fkbp1b Peptidylprolyl isomerase, Danio rerio [Q6PBJ1]

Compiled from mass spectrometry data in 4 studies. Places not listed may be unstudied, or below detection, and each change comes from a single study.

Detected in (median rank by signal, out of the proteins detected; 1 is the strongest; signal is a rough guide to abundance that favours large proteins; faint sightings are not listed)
- ventricle; #1800 of 5000 (1 study)
- larval trunk; #2000 of 5700 (1 study)
- atrium; #2000 of 5300 (1 study)
- eye; #1800 of 2700 (1 study)
- larva; #3700 of 6000 (1 study)